Gallus gallus DIAPH2 – Uncharacterized protein

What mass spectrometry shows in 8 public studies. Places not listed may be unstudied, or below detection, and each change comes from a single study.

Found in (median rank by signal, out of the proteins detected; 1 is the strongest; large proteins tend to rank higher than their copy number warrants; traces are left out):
- bursa of Fabricius (Gallus gallus with Reticuloendotheliosis virus)  #1100 of 5600 (1 study)
- DT40 cells  #1400 of 4100 (1 study)
- embryonic fibroblasts  #1600 of 2300 (1 study)
- liver  #3000 of 5300 (1 study)
- chondrogenic micromass culture  #3200 of 5900 (1 study)
- midbrain  #3300 of 5800 (1 study)
- brain  #3900 of 6300 (1 study)

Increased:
- chondrogenic micromass cultures from chicken embryonic limb bud chondroprogenitor cells | day 15 vs day 1 of chondrogenic culture | 2.7× (n=3)

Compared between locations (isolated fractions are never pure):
- Gallus gallus embryo cells | migrasomes (collagen) vs cell body | 1.4× lower (n=3)
- Gallus gallus embryo cells | migrasomes (trypsin) vs cell body | 1.6× lower (n=2)